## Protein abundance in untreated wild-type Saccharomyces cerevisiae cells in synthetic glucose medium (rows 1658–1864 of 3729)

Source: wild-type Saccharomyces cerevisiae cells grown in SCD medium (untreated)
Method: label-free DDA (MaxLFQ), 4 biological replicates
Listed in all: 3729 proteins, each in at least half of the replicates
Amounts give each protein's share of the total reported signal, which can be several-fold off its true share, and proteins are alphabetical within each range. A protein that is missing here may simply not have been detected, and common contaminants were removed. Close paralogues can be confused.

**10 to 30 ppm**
ABD1 (mRNA cap guanine-N(7) methyltransferase) [P32783]
ABZ1 (Aminodeoxychorismate synthase) [P37254]
AFG3 (Mitochondrial inner membrane m-AAA protease component YTA10) [P39925]
AKL1 (Serine/threonine-protein kinase AKL1) [P38080]
ALG12 (Dol-P-Man:Man(7)GlcNAc(2)-PP-Dol alpha-1,6-mannosyltransferase) [P53730]
APL5 (AP-3 complex subunit delta) [Q08951]
ARO9 (Aromatic amino acid aminotransferase 2) [P38840]
ATP11 (Protein ATP11, mitochondrial) [P32453]
ATP18 (ATP synthase subunit J, mitochondrial) [P81450]
ATP19 (ATP synthase subunit K, mitochondrial) [P81451]
BAR1 (Barrierpepsin) [P12630]
BNA5 (Kynureninase) [Q05979]
BRR2 (Pre-mRNA-splicing helicase BRR2) [P32639]
BZZ1 (Protein BZZ1) [P38822]
CBP6 (Cytochrome B pre-mRNA-processing protein 6) [P07253]
CDC1 (Cell division control protein 1) [P40986]
CDC34 (Ubiquitin-conjugating enzyme E2-34 kDa) [P14682]
CET1 (mRNA-capping enzyme subunit beta) [O13297]
CHD1 (Chromo domain-containing protein 1) [P32657]
CHS1 (Chitin synthase 1) [P08004]
CRH1 (Congo red hypersensitive protein 1) [P53301]
CTS1 (Endochitinase) [P29029]
DBP6 (ATP-dependent RNA helicase DBP6) [P53734]
DIG1 (Down-regulator of invasive growth 1) [Q03063]
DOP1 (Protein DOP1) [Q03921]
DOS2 (Protein DOS2) [P54858]
DRS2 (Phospholipid-transporting ATPase DRS2) [P39524]
DSL1 (Protein transport protein DSL1) [P53847]
ECM16 (Probable ATP-dependent RNA helicase DHR1) [Q04217]
EHD3 (Small ribosomal subunit protein mS47) [P28817]
ELO2 (Fatty acid elongase 2) [P25358]
FAR8 (Factor arrest protein 8) [Q05040]
FAT1 (Very long-chain fatty acid transport protein) [P38225]
FCF2 (rRNA-processing protein FCF2) [Q12035]
FCY2 (Purine-cytosine permease FCY2) [P17064]
FSH3 (Family of serine hydrolases 3) [Q99369]
FTR1 (Plasma membrane iron permease) [P40088]
FUN30 (ATP-dependent helicase FUN30) [P31380]
GCY1 (Glycerol 2-dehydrogenase (NADP(+))) [P14065]
GET1 (Golgi to ER traffic protein 1) [P53192]
GPI17 (GPI transamidase component GPI17) [Q04080]
GRX7 (Monothiol glutaredoxin-7) [P38068]
HEL2 (E3 ubiquitin-protein ligase HEL2) [Q05580]
HEM13 (Oxygen-dependent coproporphyrinogen-III oxidase) [P11353]
HIF1 (HAT1-interacting factor 1) [Q12373]
HIS3 (Imidazoleglycerol-phosphate dehydratase) [P06633]
HLJ1 (Protein HLJ1) [P48353]
HPA3 (D-amino-acid N-acetyltransferase HPA3) [P39979]
HPR1 (THO complex subunit HPR1) [P17629]
HRK1 (Serine/threonine-protein kinase HRK1) [Q08732]
HSE1 (Class E vacuolar protein-sorting machinery protein HSE1) [P38753]
HSP42 (Heat shock protein 42) [Q12329]
HTZ1 (Histone H2A.Z) [Q12692]
ISN1 (IMP-specific 5'-nucleotidase 1) [Q99312]
KAE1 (tRNA N6-adenosine threonylcarbamoyltransferase) [P36132]
KAP114 (Importin subunit beta-5) [P53067]
KEL3 (Kelch repeat-containing protein 3) [Q08979]
KEX1 (Pheromone-processing carboxypeptidase KEX1) [P09620]
LAA1 (AP-1 accessory protein LAA1) [P39526]
LEM3 (Phospholipid-transporting ATPase accessory subunit LEM3) [P42838]
LEO1 (RNA polymerase-associated protein LEO1) [P38439]
LIP5 (Lipoyl synthase, mitochondrial) [P32875]
LNP1 (Endoplasmic reticulum junction formation protein lunapark) [P38878]
LOC1 (60S ribosomal subunit assembly/export protein LOC1) [P43586]
LOS1 (Exportin-T) [P33418]
LSM5 (LSM complex subunit LSM5) [P40089]
LST8 (Target of rapamycin complex subunit LST8) [P41318]
MAM3 (Protein MAM3) [Q12296]
MCM6 (DNA replication licensing factor MCM6) [P53091]
MCM7 (DNA replication licensing factor MCM7) [P38132]
MDE1 (Methylthioribulose-1-phosphate dehydratase) [P47095]
MDH2 (Malate dehydrogenase, cytoplasmic) [P22133]
MGM1 (Dynamin-like GTPase MGM1, mitochondrial) [P32266]
MGR1 (Mitochondrial inner membrane i-AAA protease supercomplex subunit MGR1) [P25573]
MIC26 (MICOS subunit MIC26) [P50087]
MIP1 (DNA polymerase gamma) [P15801]
MNS1 (Endoplasmic reticulum mannosyl-oligosaccharide 1,2-alpha-mannosidase) [P32906]
MOG1 (Nuclear import protein MOG1) [P47123]
MOT2 (General negative regulator of transcription subunit 4) [P34909]
MPD1 (Protein disulfide-isomerase MPD1) [Q12404]
MRP51 (Small ribosomal subunit protein bS1m) [Q02950]
MRPL22 (Large ribosomal subunit protein uL22m) [P53881]
MRPL33 (Large ribosomal subunit protein uL30m) [P20084]
MRPL4 (Large ribosomal subunit protein uL29m) [P36517]
MRPL50 (Large ribosomal subunit protein bL9m) [P53724]
MRPL6 (Large ribosomal subunit protein uL6m) [P32904]
MRPS17 (Small ribosomal subunit protein uS17m) [Q03246]
MRX12 (MIOREX complex component 12) [P47084]
NAB6 (RNA-binding protein NAB6) [Q03735]
NAT5 (N-alpha-acetyltransferase NAT5) [Q08689]
NBA1 (Protein NBA1) [Q08229]
NEO1 (Phospholipid-transporting ATPase NEO1) [P40527]
NGL2 (RNA exonuclease NGL2) [Q03264]
NNT1 (Protein N-terminal and lysine N-methyltransferase EFM7) [Q05874]
NPR1 (Nitrogen permease reactivator protein) [P22211]
NRP1 (Putative RNA-binding protein involved in heterochromatin assembly) [P32770]
NSG1 (Protein NSG1) [P38837]
NUP1 (Nucleoporin NUP1) [P20676]
NUP49 (Nucleoporin NUP49/NSP49) [Q02199]
NUP85 (Nucleoporin NUP85) [P46673]
NUS1 (Dehydrodolichyl diphosphate synthase complex subunit NUS1) [Q12063]
NVJ2 (Nucleus-vacuole junction protein 2) [Q06833]
OST3 (Dolichyl-diphosphooligosaccharide--protein glycosyltransferase subunit 3) [P48439]
OST5 (Dolichyl-diphosphooligosaccharide--protein glycosyltransferase subunit OST5) [Q92316]
OTU2 (OTU domain-containing protein 2) [P38747]
PBR1 (Uncharacterized oxidoreductase YNL181W) [P53878]
PBY1 (Probable tubulin--tyrosine ligase PBY1) [P38254]
PCC1 (EKC/KEOPS complex subunit PCC1) [Q3E833]
PEX19 (Peroxisomal membrane protein import receptor PEX19) [Q07418]
PKC1 (Protein kinase C-like 1) [P24583]
POP2 (Poly(A) ribonuclease POP2) [P39008]
POS5 (NADH kinase POS5, mitochondrial) [Q06892]
PRP19 (Pre-mRNA-processing factor 19) [P32523]
PRS2 (Ribose-phosphate pyrophosphokinase 2) [P38620]
PST1 (Cell wall mannoprotein PST1) [Q12355]
PTC5 ([Pyruvate dehydrogenase [acetyl-transferring]]-phosphatase 1, mitochondrial) [Q12511]
PTH2 (Peptidyl-tRNA hydrolase 2) [P34222]
QCR8 (Cytochrome b-c1 complex subunit 8, mitochondrial) [P08525]
RAT1 (5'-3' exoribonuclease 2) [Q02792]
REX4 (RNA exonuclease 4) [Q08237]
RIM2 (Mitochondrial pyrimidine nucleotide transporter RIM2) [P38127]
RKM4 (Ribosomal lysine N-methyltransferase 4) [Q12504]
RKR1 (E3 ubiquitin-protein ligase listerin) [Q04781]
RNT1 (Ribonuclease 3) [Q02555]
ROT2 (Glucosidase 2 subunit alpha) [P38138]
RPC34 (DNA-directed RNA polymerase III subunit RPC6) [P32910]
RPC53 (DNA-directed RNA polymerase III subunit RPC4) [P25441]
RRP40 (Exosome complex component RRP40) [Q08285]
RRP42 (Exosome complex component RRP42) [Q12277]
RRP45 (Exosome complex component RRP45) [Q05636]
RRP46 (Exosome complex component RRP46) [P53256]
RRP7 (Ribosomal RNA-processing protein 7) [P25368]
RTF1 (RNA polymerase-associated protein RTF1) [P53064]
RTS1 (Serine/threonine-protein phosphatase 2A 56 kDa regulatory subunit delta isoform) [P38903]
RTT103 (Regulator of Ty1 transposition protein 103) [Q05543]
SAM50 (Sorting assembly machinery 50 kDa subunit) [P53969]
SAS10 (Something about silencing protein 10) [Q12136]
SCM4 (Protein SCM4) [P32564]
SCO1 (Protein SCO1, mitochondrial) [P23833]
SDH8 (Succinate dehydrogenase assembly factor 4, mitochondrial) [P38345]
SEC1 (Protein transport protein SEC1) [P30619]
SEC12 (Guanine nucleotide-exchange factor SEC12) [P11655]
SED4 (Putative guanine nucleotide-exchange factor SED4) [P25365]
SGT1 (Protein SGT1) [Q08446]
SHE3 (SWI5-dependent HO expression protein 3) [P38272]
SKI6 (Exosome complex component SKI6) [P46948]
SLM1 (Phosphatidylinositol 4,5-bisphosphate-binding protein SLM1) [P40485]
SLX9 (Ribosome biogenesis protein SLX9) [P53251]
SNL1 (HSP70 co-chaperone SNL1) [P40548]
SOL2 (6-phosphogluconolactonase-like protein 2) [P37262]
SSM4 (ERAD-associated E3 ubiquitin-protein ligase DOA10) [P40318]
SSQ1 (Iron-sulfur cluster biogenesis chaperone, mitochondrial) [Q05931]
STE2 (Pheromone alpha factor receptor) [D6VTK4]
STE20 (Serine/threonine-protein kinase STE20) [Q03497]
STT4 (Phosphatidylinositol 4-kinase STT4) [P37297]
SUA7 (Transcription initiation factor IIB) [P29055]
SUB1 (RNA polymerase II transcriptional coactivator SUB1) [P54000]
TAF4 (Transcription initiation factor TFIID subunit 4) [P50105]
TAO3 (Cell morphogenesis protein PAG1) [P40468]
TBF1 (Protein TBF1) [Q02457]
TFG2 (Transcription initiation factor IIF subunit beta) [P41896]
TIM54 (Mitochondrial import inner membrane translocase subunit TIM54) [P47045]
TOA2 (Transcription initiation factor IIA subunit 2) [P32774]
TOM1 (E3 ubiquitin-protein ligase TOM1) [Q03280]
TOP2 (DNA topoisomerase 2) [P06786]
TRM10 (tRNA (guanine(9)-N1)-methyltransferase) [Q12400]
TRM11 (tRNA (guanine(10)-N(2))-methyltransferase) [Q12463]
TRM13 (tRNA:m(4)X modification enzyme TRM13) [Q12383]
TRM7 (tRNA (cytidine(32)/guanosine(34)-2'-O)-methyltransferase) [P38238]
TRM732 (tRNA (32-2'-O)-methyltransferase regulator TRM732) [Q03496]
TSC10 (3-ketodihydrosphingosine reductase TSC10) [P38342]
TSR2 (Pre-rRNA-processing protein TSR2) [Q06672]
TVP18 (Golgi apparatus membrane protein TVP18) [Q04767]
TY2A-C (Transposon Ty2-C Gag polyprotein) [P25383]
UBA2 (Ubiquitin-activating enzyme E1-like) [P52488]
UBC9 (SUMO-conjugating enzyme UBC9) [P50623]
UBP10 (Ubiquitin carboxyl-terminal hydrolase 10) [P53874]
UBX4 (UBX domain-containing protein 4) [P54730]
UBX7 (UBX domain-containing protein 7) [P38349]
URA8 (CTP synthase 2) [P38627]
UTP18 (U3 small nucleolar RNA-associated protein 18) [P40362]
UTP23 (rRNA-processing protein UTP23) [Q12339]
VAR1 (Small ribosomal subunit protein uS3m) [P02381]
VCX1 (Vacuolar calcium ion transporter) [Q99385]
VMA3 (V-type proton ATPase subunit c) [P25515]
VOA1 (V0 assembly protein 1) [P53262]
VPS27 (Vacuolar protein sorting-associated protein 27) [P40343]
VPS29 (Vacuolar protein sorting-associated protein 29) [P38759]
VPS35 (Vacuolar protein sorting-associated protein 35) [P34110]
VPS45 (Vacuolar protein sorting-associated protein 45) [P38932]
VPS5 (Vacuolar protein sorting-associated protein 5) [Q92331]
VTC1 (Vacuolar transporter chaperone complex subunit 1) [P40046]
WHI3 (Protein WHI3) [P34761]
YBR053C (Uncharacterized protein YBR053C) [P38235]
YBR242W (5'-deoxynucleotidase YBR242W) [P38331]
YER134C (Putative magnesium-dependent phosphatase YER134C) [P40081]
YET1 (Endoplasmic reticulum transmembrane protein 1) [P35723]
YGR111W (Uncharacterized protein YGR111W) [P53265]
YHR112C (Uncharacterized trans-sulfuration enzyme YHR112C) [P38716]
YHR127W (Uncharacterized protein YHR127W) [P38833]
YKL069W (Free methionine-R-sulfoxide reductase) [P36088]
YLR126C (Putative glutamine amidotransferase YLR126C) [Q12288]
YML079W (Uncharacterized protein YML079W) [Q03629]
YMR31 (Alpha-ketoglutarate dehydrogenase subunit 4, mitochondrial) [P19955]
YPR172W (Pyridoxamine 5'-phosphate oxidase homolog) [Q06608]
YPT32 (GTP-binding protein YPT32/YPT11) [P51996]
YRA2 (RNA annealing protein YRA2) [P36036]